**PPME1 – Protein phosphatase methylesterase 1 in Macaca mulatta**

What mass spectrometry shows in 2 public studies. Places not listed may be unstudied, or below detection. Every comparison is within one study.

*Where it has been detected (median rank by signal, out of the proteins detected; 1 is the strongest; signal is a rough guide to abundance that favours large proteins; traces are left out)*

- pituitary gland | rank 790 of 7200 (1 study)
- hippocampus | rank 1000 of 5800 (1 study)
- adrenal gland | rank 1200 of 7100 (1 study)
- supramarginal gyrus | rank 1100 of 6200 (1 study)
- superior temporal gyrus | rank 1100 of 6000 (1 study)
- hypothalamus | rank 1400 of 6100 (1 study)
- entorhinal cortex | rank 670 of 1300 (1 study)
- frontal pole | rank 1500 of 6000 (1 study)
- kidney | rank 1500 of 5900 (1 study)
- primary visual cortex | rank 730 of 1200 (1 study)
- aortic arch | rank 1600 of 4800 (1 study)
- skeletal muscle | rank 1000 of 2000 (1 study)
- carotid artery | rank 1700 of 4500 (1 study)
- ovary | rank 1700 of 4400 (1 study)
- fallopian tube | rank 2300 of 6400 (1 study)
- thymus | rank 2500 of 6800 (1 study)
- femoral artery | rank 1900 of 3500 (1 study)
- spleen | rank 2600 of 6400 (1 study)
- thyroid gland | rank 2400 of 5000 (1 study)
- ileocecum | rank 2800 of 5300 (1 study)
- heart | rank 2200 of 3300 (1 study)
- pancreas | rank 3100 of 5300 (1 study)
- duodenum | rank 3700 of 5900 (1 study)